== Zea mays LOC100303864, Grx_C2.1-glutaredoxin subgroup I ==

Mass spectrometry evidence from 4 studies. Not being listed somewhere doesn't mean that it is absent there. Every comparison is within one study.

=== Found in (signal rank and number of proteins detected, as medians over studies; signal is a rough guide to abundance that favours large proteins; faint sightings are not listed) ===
* root | #690 of 3700 (2 studies, 590 to 790)
* leaf (Zea mays with Bipolaris maydis) | #310 of 680 (1 study)
* leaf | #550 of 1700 (1 study)